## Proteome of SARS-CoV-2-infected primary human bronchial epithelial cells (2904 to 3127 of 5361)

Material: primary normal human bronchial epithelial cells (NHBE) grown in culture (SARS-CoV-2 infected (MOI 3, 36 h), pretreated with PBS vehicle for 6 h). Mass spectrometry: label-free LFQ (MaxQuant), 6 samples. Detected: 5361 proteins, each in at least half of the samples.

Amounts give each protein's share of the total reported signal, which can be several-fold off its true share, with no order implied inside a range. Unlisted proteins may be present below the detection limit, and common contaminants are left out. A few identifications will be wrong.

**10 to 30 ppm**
* ABCC1 (Multidrug resistance-associated protein 1)
* ABHD10 (Palmitoyl-protein thioesterase ABHD10, mitochondrial)
* ABHD11 (sn-1-specific diacylglycerol lipase ABHD11)
* ABRAXAS2 (BRISC complex subunit Abraxas 2)
* ACADM (Medium-chain specific acyl-CoA dehydrogenase, mitochondrial)
* ACOT13 (Acyl-coenzyme A thioesterase 13)
* ADAM15 (Disintegrin and metalloproteinase domain-containing protein 15)
* AJUBA (LIM domain-containing protein ajuba)
* AKAP9 (A-kinase anchor protein 9)
* ANGPTL4 (Angiopoietin-related protein 4)
* ANKZF1 (tRNA endonuclease ANKZF1)
* ANXA9 (Annexin A9)
* AP1G2 (AP-1 complex subunit gamma-like 2)
* APOBEC3C/APOBEC3D (DNA dC->dU-editing enzyme APOBEC-3C)
* ARMC6 (Armadillo repeat-containing protein 6)
* ASCC1 (Activating signal cointegrator 1 complex subunit 1)
* ATAD3B (ATPase family AAA domain-containing protein 3B)
* ATG9A (Autophagy-related protein 9A)
* ATP6V1G1 (V-type proton ATPase subunit G 1)
* CAP2 (Adenylyl cyclase-associated protein 2)
* CARS2 (Probable cysteine--tRNA ligase, mitochondrial)
* CDC42EP2 (Cdc42 effector protein 2)
* CDK2 (Cyclin-dependent kinase 2)
* CFAP47 (Cilia- and flagella-associated protein 47)
* CHMP2A (Charged multivesicular body protein 2a)
* COG4 (Conserved oligomeric Golgi complex subunit 4)
* COG7 (Conserved oligomeric Golgi complex subunit 7)
* COMMD2 (COMM domain-containing protein 2)
* COMMD4 (COMM domain-containing protein 4)
* COX5B (Cytochrome c oxidase subunit 5B, mitochondrial)
* CPA4 (Carboxypeptidase A4)
* CPEB4 (Cytoplasmic polyadenylation element-binding protein 4)
* CRB3 (Protein crumbs homolog 3)
* CSTF2 (Cleavage stimulation factor subunit 2)
* CYSRT1 (Cysteine-rich tail protein 1)
* DAPP1 (Dual adapter for phosphotyrosine and 3-phosphotyrosine and 3-phosphoinositide)
* DHX30 (ATP-dependent RNA helicase DHX30)
* DIAPH2 (Protein diaphanous homolog 2)
* DMKN (Dermokine)
* DNAAF5 (Dynein axonemal assembly factor 5)
* DNAJA3 (DnaJ homolog subfamily A member 3, mitochondrial)
* DUSP23 (Dual specificity protein phosphatase 23)
* EDC3 (Enhancer of mRNA-decapping protein 3)
* ELMOD2 (ELMO domain-containing protein 2)
* ELP2 (Elongator complex protein 2)
* EMC8 (ER membrane protein complex subunit 8)
* ESRP2 (Epithelial splicing regulatory protein 2)
* FAM98B (Protein FAM98B)
* FHOD1 (FH1/FH2 domain-containing protein 1)
* FOXO3 (Forkhead box protein O3)
* FYCO1 (FYVE and coiled-coil domain-containing protein 1)
* FZD6 (Frizzled-6)
* GCC2 (GRIP and coiled-coil domain-containing protein 2)
* GGPS1 (Geranylgeranyl pyrophosphate synthase)
* GLYR1 (Cytokine-like nuclear factor N-PAC)
* GNA11 (Guanine nucleotide-binding protein subunit alpha-11)
* GNA15 (Guanine nucleotide-binding protein subunit alpha-15)
* GOLPH3 (Golgi phosphoprotein 3)
* GPN1 (GPN-loop GTPase 1)
* GSDMC (Gasdermin-C)
* HAT1 (Histone acetyltransferase type B catalytic subunit)
* HCAR3/HCAR2 (Hydroxycarboxylic acid receptor 3)
* HCCS (Holocytochrome c-type synthase)
* HDHD2 (Haloacid dehalogenase-like hydrolase domain-containing protein 2)
* HEATR5B (HEAT repeat-containing protein 5B)
* HMGCL (Hydroxymethylglutaryl-CoA lyase, mitochondrial)
* HOOK2 (Protein Hook homolog 2)
* HSBP1 (Heat shock factor-binding protein 1)
* HTATIP2 (Protein HTATIP2)
* HTATSF1 (17S U2 SnRNP complex component HTATSF1)
* IGSF3 (Immunoglobulin superfamily member 3)
* IK (Protein Red)
* IKBKG (NF-kappa-B essential modulator)
* IPO11 (Importin-11)
* ITGB5 (Integrin beta-5)
* ITSN1 (Intersectin-1)
* KDM1A (Lysine-specific histone demethylase 1A)
* KDM3B (Lysine-specific demethylase 3B)
* KIDINS220 (Kinase D-interacting substrate of 220 kDa)
* KIF3A (Kinesin-like protein KIF3A)
* LANCL1 (Glutathione S-transferase LANCL1)
* LCLAT1 (Lysocardiolipin acyltransferase 1)
* LGALS8 (Galectin-8)
* LRATD2 (Protein LRATD2)
* LSM14B (Protein LSM14 homolog B)
* LSM2 (U6 snRNA-associated Sm-like protein LSm2)
* LTN1 (E3 ubiquitin-protein ligase listerin)
* MAN2C1 (Alpha-mannosidase 2C1)
* MBP (Myelin basic protein)
* MECP2 (Methyl-CpG-binding protein 2)
* MET (Hepatocyte growth factor receptor)
* METTL26 (Methyltransferase-like 26)
* MIB1 (E3 ubiquitin-protein ligase MIB1)
* MIX23 (Protein MIX23)
* MLF2 (Myeloid leukemia factor 2)
* MON2 (Protein MON2 homolog)
* MRPL14 (Large ribosomal subunit protein uL14m)
* MRPL15 (Large ribosomal subunit protein uL15m)
* MRPL23 (Large ribosomal subunit protein uL23m)
* MRPL53 (Large ribosomal subunit protein mL53)
* MRPS12 (Small ribosomal subunit protein uS12m)
* MRPS18B (Small ribosomal subunit protein mS40)
* MRPS34 (Small ribosomal subunit protein mS34)
* MT-CO1 (Cytochrome c oxidase subunit 1)
* MTR (Methionine synthase)
* MYD88 (Myeloid differentiation primary response protein MyD88)
* NAA35 (N-alpha-acetyltransferase 35, NatC auxiliary subunit)
* NBAS (NBAS subunit of NRZ tethering complex)
* NCOA5 (Nuclear receptor coactivator 5)
* NCOR1 (Nuclear receptor corepressor 1)
* NDUFA7 (NADH dehydrogenase [ubiquinone] 1 alpha subcomplex subunit 7)
* NDUFB7 (NADH dehydrogenase [ubiquinone] 1 beta subcomplex subunit 7)
* NECTIN1 (Nectin-1)
* NF1 (Neurofibromin)
* NFKBIB (NF-kappa-B inhibitor beta)
* NFU1 (NFU1 iron-sulfur cluster scaffold homolog, mitochondrial)
* NLRP2 (NACHT, LRR and PYD domains-containing protein 2)
* NOC4L (Nucleolar complex protein 4 homolog)
* NOL3 (Nucleolar protein 3)
* NOP10 (H/ACA ribonucleoprotein complex subunit 3)
* NTPCR (Cancer-related nucleoside-triphosphatase)
* NUBP2 (Cytosolic Fe-S cluster assembly factor NUBP2)
* NUDCD2 (NudC domain-containing protein 2)
* NUP35 (Nucleoporin NUP35)
* NUP58 (Nucleoporin p58/p45)
* OAS1 (2'-5'-oligoadenylate synthase 1)
* ODR4 (Protein odr-4 homolog)
* OSBPL2 (Oxysterol-binding protein-related protein 2)
* OTULIN (Ubiquitin thioesterase otulin)
* OXA1L (Mitochondrial inner membrane protein OXA1L)
* OXR1 (Oxidation resistance protein 1)
* PAK1 (Serine/threonine-protein kinase PAK 1)
* PALS1 (Protein PALS1)
* PARD6B (Partitioning defective 6 homolog beta)
* PCBD1 (Pterin-4-alpha-carbinolamine dehydratase)
* PGGT1B (Geranylgeranyl transferase type-1 subunit beta)
* PLD2 (Phospholipase D2)
* POLR1C (DNA-directed RNA polymerases I and III subunit RPAC1)
* PPIH (Peptidyl-prolyl cis-trans isomerase H)
* PPIL3 (Peptidyl-prolyl cis-trans isomerase-like 3)
* PPP1R9B (Neurabin-2)
* PPP6C (Serine/threonine-protein phosphatase 6 catalytic subunit)
* PRORP (Mitochondrial ribonuclease P catalytic subunit)
* PRPF31 (U4/U6 small nuclear ribonucleoprotein Prp31)
* PSTPIP2 (Proline-serine-threonine phosphatase-interacting protein 2)
* PTEN (Phosphatidylinositol 3,4,5-trisphosphate 3-phosphatase and dual-specificity protein phosphatase PTEN)
* PTPN14 (Tyrosine-protein phosphatase non-receptor type 14)
* PTPN6 (Tyrosine-protein phosphatase non-receptor type 6)
* Q6ZSR9 (Uncharacterized protein FLJ45252)
* QKI (KH domain-containing RNA-binding protein QKI)
* QSOX1 (Sulfhydryl oxidase 1)
* RAB27B (Ras-related protein Rab-27B)
* RAB3D (Ras-related protein Rab-3D)
* RAB43 (Ras-related protein Rab-43)
* RABL6 (Rab-like protein 6)
* RAD21 (Double-strand-break repair protein rad21 homolog)
* RALGAPB (Ral GTPase-activating protein subunit beta)
* RBM26 (RNA-binding protein 26)
* RETREG3 (Reticulophagy regulator 3)
* RIN1 (Ras and Rab interactor 1)
* RNF39 (RING finger protein 39)
* RPA3 (Replication protein A 14 kDa subunit)
* RPAP1 (RNA polymerase II-associated protein 1)
* RPAP3 (RNA polymerase II-associated protein 3)
* SAFB2 (Scaffold attachment factor B2)
* SARS2 (Serine--tRNA ligase, mitochondrial)
* SBF1 (Myotubularin-related protein 5)
* SCAF11 (Protein SCAF11)
* SDF4 (45 kDa calcium-binding protein)
* SEH1L (Nucleoporin SEH1)
* SELENOS (Selenoprotein S)
* SERPINA3 (Alpha-1-antichymotrypsin)
* SERPINE2 (Glia-derived nexin)
* SF3B6 (Splicing factor 3B subunit 6)
* SH2D4A (SH2 domain-containing protein 4A)
* SHPK (Sedoheptulokinase)
* SIRPA/SIRPB1 (Tyrosine-protein phosphatase non-receptor type substrate 1)
* SLC35E1 (Solute carrier family 35 member E1)
* SNRPE (Small nuclear ribonucleoprotein E)
* SNX27 (Sorting nexin-27)
* SNX5 (Sorting nexin-5)
* SRGAP1 (SLIT-ROBO Rho GTPase-activating protein 1)
* SRP19 (Signal recognition particle 19 kDa protein)
* STARD10 (START domain-containing protein 10)
* STX3 (Syntaxin-3)
* STX8 (Syntaxin-8)
* SUB1 (Activated RNA polymerase II transcriptional coactivator p15)
* SYNJ2BP (Synaptojanin-2-binding protein)
* TANC2 (Protein TANC2)
* TARS2 (Threonine--tRNA ligase, mitochondrial)
* TBC1D10A (TBC1 domain family member 10A)
* TBL3 (Transducin beta-like protein 3)
* TCEAL3/TCEAL5 (Transcription elongation factor A protein-like 3)
* TMA7 (Translation machinery-associated protein 7)
* TMED5 (Transmembrane emp24 domain-containing protein 5)
* TMEM41A (Transmembrane protein 41A)
* TMEM70 (Transmembrane protein 70, mitochondrial)
* TOMM20 (Mitochondrial import receptor subunit TOM20 homolog)
* TOR1A (Torsin-1A)
* TRIR (Telomerase RNA component interacting RNase)
* TRMT1L (tRNA (guanine(27)-N(2))-dimethyltransferase)
* TSC22D4 (TSC22 domain family protein 4)
* TSR1 (Pre-rRNA-processing protein TSR1 homolog)
* TTC9 (Tetratricopeptide repeat protein 9A)
* UBE4A (Ubiquitin conjugation factor E4 A)
* UBE4B (Ubiquitin conjugation factor E4 B)
* UBXN7 (UBX domain-containing protein 7)
* UFSP2 (Ufm1-specific protease 2)
* UGCG (Ceramide glucosyltransferase)
* USP4 (Ubiquitin carboxyl-terminal hydrolase 4)
* USP8 (Ubiquitin carboxyl-terminal hydrolase 8)
* UTP4 (U3 small nucleolar RNA-associated protein 4 homolog)
* VPS11 (Vacuolar protein sorting-associated protein 11 homolog)
* VPS35L (VPS35 endosomal protein-sorting factor-like)
* VPS50 (Syndetin)
* WASH3P/WASH2P (Putative WAS protein family homolog 3)
* WDR5 (WD repeat-containing protein 5)
* WDR55 (WD repeat-containing protein 55)
* XAB2 (Pre-mRNA-splicing factor SYF1)
* YES1 (Tyrosine-protein kinase Yes)
* YIPF5 (Protein YIPF5)
* ZC3H7B (Zinc finger CCCH domain-containing protein 7B)
* ZC3HAV1L (Zinc finger CCCH-type antiviral protein 1-like)
* ZW10 (Centromere/kinetochore protein zw10 homolog)